**Os03g0146000, GTP-binding protein, Oryza sativa**

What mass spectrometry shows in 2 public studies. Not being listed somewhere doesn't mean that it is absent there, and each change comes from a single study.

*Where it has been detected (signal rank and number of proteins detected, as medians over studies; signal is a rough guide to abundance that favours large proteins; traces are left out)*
seed: #1000 of 6000 (1 study)
leaf: #4300 of 9100 (2 studies, 2100 to 6500)

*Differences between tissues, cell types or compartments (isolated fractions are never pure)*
seed vs leaf, in Oryza sativa: 2.6× higher (n=3)